Proteome of cultured human aortic endothelial cells from healthy and type 2 diabetic donors (rows 1–283 of 3688)

Primary human aortic endothelial cells, bought from a commercial supplier and derived from healthy donors and donors with type 2 diabetes, were grown in endothelial growth medium and lysed whole for proteomics. Some diabetic-donor cultures were given a 24-hour treatment with a combination of trans-resveratrol and hesperetin, two plant polyphenols studied for protective effects on blood vessels, while others received vehicle. This page pools all of these cultures to describe what the cells contain overall.

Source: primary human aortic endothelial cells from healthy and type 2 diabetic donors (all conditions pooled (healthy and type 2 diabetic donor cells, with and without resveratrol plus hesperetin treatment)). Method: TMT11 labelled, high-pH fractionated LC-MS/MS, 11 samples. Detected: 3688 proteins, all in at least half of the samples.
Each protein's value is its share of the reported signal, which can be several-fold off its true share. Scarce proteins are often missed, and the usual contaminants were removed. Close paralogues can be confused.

rank	gene	accession	share (%)
1	VIM	P08670	4.1
2	ACTG1	P63261	2.9
3	ANXA2/ANXA2P2	P07355	1.9
4	MYH9	P35579	1.7
5	AHNAK	Q09666	1.3
6	EEF1A1P5/EEF1A1	Q5VTE0	1.1
7	FLNB	O75369	1.1
8	GAPDH	P04406	1
9	TMSB4X	P62328	0.96
10	MSN	P26038	0.88
11	TUBA1A/TUBA3E	Q71U36	0.87
12	FLNA	P21333	0.84
13	ENO1	P06733	0.81
14	HSP90B1	P14625	0.8
15	P4HB	P07237	0.79
16	PLEC	Q15149	0.73
17	HSPA5	P11021	0.7
18	ANXA5	P08758	0.66
19	TPM3	P06753	0.66
20	CALR	P27797	0.62
21	THBS1	P07996	0.6
22	HSPA8	P11142	0.54
23	HSP90AB1	P08238	0.51
24	LGALS1	P09382	0.51
25	PDIA3	P30101	0.51
26	ACTN4	O43707	0.5
27	S100A6	P06703	0.5
28	PPIA	P62937	0.49
29	CFL1	P23528	0.48
30	PKM	P14618	0.48
31	UBA52	P62987	0.46
32	EEF2	P13639	0.43
33	HSPB1	P04792	0.42
34	TLN1	Q9Y490	0.42
35	SPTAN1	Q13813	0.42
36	ALDOA	P04075	0.4
37	H1-5	P16401	0.4
38	HSPD1	P10809	0.39
39	YWHAE	P62258	0.38
40	DYNC1H1	Q14204	0.37
41	NCL	P19338	0.36
42	TUBB4B	P68371	0.35
43	CANX	P27824	0.35
44	VCP	P55072	0.34
45	HSPG2	P98160	0.33
46	LMNA	P02545	0.33
47	TXNDC5	Q8NBS9	0.32
48	PPIB	P23284	0.32
49	ANXA1	P04083	0.31
50	CLTC	Q00610	0.3
51	RRBP1	Q9P2E9	0.3
52	NES	P48681	0.3
53	SPTBN1	Q01082	0.3
54	TPI1	P60174	0.29
55	ACTC1/ACTG2/ACTA2/…	P68032	0.28
56	ANXA6	E5RK69	0.27
57	PRDX1	Q06830	0.27
58	IQGAP1	P46940	0.27
59	VCL	P18206	0.27
60	CALM2	E7EMB3	0.25
61	ACTN1	P12814	0.25
62	NPM1	P06748	0.25
63	YWHAZ	P63104	0.25
64	AKAP12	Q02952	0.25
65	FASN	P49327	0.25
66	PGK1	P00558	0.24
67	PFN1	P07737	0.23
68	H2BC14/H2BC15/H2BC9/…	Q99879	0.23
69	PECAM1	P16284	0.23
70	ATP5F1A	P25705	0.23
71	FLNC	Q14315	0.22
72	PDIA4	P13667	0.22
73	TKT	P29401	0.21
74	MYOF	Q9NZM1	0.21
75	RDX	P35241	0.21
76	PLS3	P13797	0.21
77	TPM4	P67936	0.21
78	HMGB1/HMGB1P1	P09429	0.2
79	TUBB6	Q9BUF5	0.2
80	LDHB	P07195	0.2
81	MCAM	P43121	0.2
82	FSCN1	Q16658	0.2
83	RPL6	Q02878	0.2
84	VWF	P04275	0.2
85	RPS3	P23396	0.2
86	RPL3	P39023	0.19
87	RPS3A	P61247	0.19
88	NME2	P22392	0.19
89	PGD	P52209	0.19
90	HNRNPK	P61978	0.18
91	RPL4	P36578	0.18
92	WDR1	O75083	0.18
93	TXNRD1	Q16881	0.18
94	MACF1	Q9UPN3	0.17
95	GANAB	Q14697	0.17
96	LDHA	P00338	0.17
97	TAGLN2	P37802	0.17
98	CD9	P21926	0.17
99	HSP90AA1	P07900	0.16
100	PDIA6	Q15084	0.16
101	CTNNA1	P35221	0.16
102	MYL6	P60660	0.16
103	MYL12A/MYL12B	P19105	0.16
104	ACLY	P53396	0.15
105	BCAP31	P51572	0.15
106	PRKDC	P78527	0.15
107	HSPA9	P38646	0.15
108	LAP3	P28838	0.15
109	EEF1G	P26641	0.15
110	H1-4	P10412	0.15
111	UBA1	P22314	0.15
112	MAP4	P27816	0.15
113	HYOU1	Q9Y4L1	0.14
114	CKAP4	Q07065	0.14
115	CAP1	Q01518	0.14
116	ATP5F1B	P06576	0.14
117	EIF4A1	P60842	0.14
118	RAB1A	P62820	0.14
119	MDH2	P40926	0.14
120	EHD2	Q9NZN4	0.14
121	DYSF	O75923	0.14
122	SERPINH1	P50454	0.14
123	SND1	Q7KZF4	0.14
124	CCT8	P50990	0.14
125	RPS4X	P62701	0.13
126	H4C1	P62805	0.13
127	TALDO1	P37837	0.13
128	MVP	Q14764	0.13
129	RACK1	P63244	0.13
130	HHIP	Q96QV1	0.13
131	HADHA	P40939	0.13
132	STIP1	P31948	0.13
133	ITGB1	P05556	0.13
134	TGM2	P21980	0.13
135	CLIC1	O00299	0.13
136	CAVIN1	Q6NZI2	0.13
137	CS	O75390	0.13
138	RPN1	P04843	0.13
139	GSN	P06396	0.12
140	NQO1	P15559	0.12
141	RPS2	P15880	0.12
142	CCT5	P48643	0.12
143	COPA	P53621	0.12
144	GSTP1	P09211	0.12
145	RPS19	P39019	0.12
146	GOT2	P00505	0.12
147	WDR11	Q9BZH6	0.12
148	GPI	P06744	0.12
149	RPS9	P46781	0.12
150	ATP1A1	P05023	0.12
151	DPYSL2	Q16555	0.12
152	H2AC14/H2AC12/H2AC6/…	Q99878	0.12
153	CALD1	Q05682	0.11
154	RCN1	Q15293	0.11
155	RPS6	P62753	0.11
156	RPS13	P62277	0.11
157	PFKP	Q01813	0.11
158	SLC25A6/SLC25A4	P12236	0.11
159	HNRNPM	P52272	0.11
160	TUBB	P07437	0.11
161	GDI2	P50395	0.1
162	HNRNPU	Q00839	0.1
163	EIF4G1	Q04637	0.1
164	CCT2	P78371	0.1
165	PDCD6IP	Q8WUM4	0.1
166	ARHGDIA	P52565	0.1
167	RPSA	P08865	0.1
168	CAV1	Q03135	0.1
169	TUFM	P49411	0.1
170	RPL18A	Q02543	0.1
171	ACE	P12821	0.1
172	RPL10A	P62906	0.1
173	RPS11	P62280	0.1
174	MYH10	P35580	0.1
175	PARK7	Q99497	0.1
176	RTN4	Q9NQC3	0.099
177	HNRNPD	Q14103	0.099
178	HSPE1	P61604	0.098
179	EEA1	Q15075	0.098
180	ARPC2	O15144	0.098
181	PRKCSH	P14314	0.098
182	RPL23A	P62750	0.097
183	IDH1	O75874	0.097
184	STMN1	P16949	0.096
185	H3C1/H3C15/H3-4	P68431	0.095
186	HDLBP	Q00341	0.095
187	S100A10	P60903	0.095
188	GSTO1	P78417	0.095
189	RPS7	P62081	0.095
190	XRCC6	P12956	0.094
191	G6PD	P11413	0.094
192	RPLP0/RPLP0P6	P05388	0.093
193	CCT4	P50991	0.093
194	RPS16	P62249	0.092
195	RPL13	P26373	0.092
196	RPL12	P30050	0.091
197	RPS10/RPS10P5	P46783	0.091
198	CTTN	Q14247	0.091
199	MOB4	Q9Y3A3	0.091
200	RPS18	P62269	0.089
201	RPL17	P18621	0.089
202	ACTR3	P61158	0.088
203	WARS1	P23381	0.087
204	FN1	P02751	0.087
205	GNAI2	P04899	0.087
206	CCT3	P49368	0.087
207	CCT6A	P40227	0.087
208	CAPZB	P47756	0.087
209	RPL27	P61353	0.087
210	NAMPT	P43490	0.086
211	FTH1	P02794	0.086
212	RAN	P62826	0.084
213	ANXA3	P12429	0.084
214	TJP2	Q9UDY2	0.084
215	PCBP2	Q15366	0.084
216	LRPPRC	P42704	0.084
217	RAP1B/RAP1BL	P61224	0.083
218	TCP1	P17987	0.083
219	COPS5	Q92905	0.083
220	XRCC5	P13010	0.082
221	RPL8	P62917	0.082
222	PABPC1/PABPC3	P11940	0.082
223	VAT1	Q99536	0.082
224	FABP4	P15090	0.082
225	HSPA4	P34932	0.082
226	EIF5A/EIF5AL1	P63241	0.081
227	EHD4	Q9H223	0.081
228	EIF3A	Q14152	0.081
229	RAB11B/RAB11A	Q15907	0.081
230	RALA	P11233	0.081
231	PNP	P00491	0.081
232	TRIM28	Q13263	0.08
233	RPL5	P46777	0.08
234	S100A11	P31949	0.08
235	HNRNPA1/HNRNPA1L2	P09651	0.079
236	PGAM1	P18669	0.079
237	STOM	P27105	0.079
238	CYB5R3	P00387	0.078
239	GNB1	P62873	0.078
240	CORO1C	Q9ULV4	0.077
241	RPL7	P18124	0.077
242	KPNB1	Q14974	0.076
243	CCT7	Q99832	0.076
244	MYO1C	O00159	0.075
245	ANPEP	P15144	0.075
246	YWHAQ	P27348	0.075
247	RPL13A	P40429	0.075
248	KHSRP	Q92945	0.075
249	HNRNPA2B1	P22626	0.075
250	LASP1	Q14847	0.074
251	RPL27A	P46776	0.074
252	EIF3C/EIF3CL	Q99613	0.074
253	TPT1	P13693	0.074
254	YWHAG	P61981	0.074
255	CLIC4	Q9Y696	0.073
256	ARF4	P18085	0.072
257	PSAP	P07602	0.071
258	LAMB1	P07942	0.071
259	CTNND1	O60716	0.071
260	PRDX6	P30041	0.071
261	KIF5B	P33176	0.071
262	RPL31	P62899	0.07
263	CALU	O43852	0.07
264	COPB2	P35606	0.07
265	PSMD3	O43242	0.07
266	RPL7A	P62424	0.07
267	COPB1	P53618	0.07
268	RAB7A	P51149	0.07
269	SWAP70	Q9UH65	0.069
270	HNRNPC	P07910	0.069
271	TMSB10	P63313	0.069
272	RPL34	P49207	0.069
273	ANXA4	P09525	0.069
274	RPS8	P62241	0.068
275	ESYT1	Q9BSJ8	0.068
276	CDC42	P60953	0.067
277	SSB	P05455	0.067
278	GLUD1/GLUD2	P00367	0.067
279	DHX9	Q08211	0.067
280	EEF1B2	P24534	0.066
281	RPL28	P46779	0.066
282	CAPN1	P07384	0.066
283	CDH5	P33151	0.066

The most abundant proteins are cytoskeletal, led by vimentin, cytoplasmic actin, annexin A2, myosin-9, filamins and AHNAK, alongside endoplasmic reticulum chaperones such as endoplasmin, BiP, calreticulin and protein disulfide-isomerase. Secreted and matrix proteins typical of endothelium, including thrombospondin-1 and the basement-membrane proteoglycan perlecan (HSPG2), are also among the more abundant proteins. Values are each protein's share of the total signal, not absolute amounts. Because healthy, diabetic and treated cultures are combined, the ranking reflects an average across these conditions. The 11 samples come from only about 7 donors, since each of the 4 diabetic donors supplied both a vehicle and a treated culture, so they are not 11 independent biological replicates.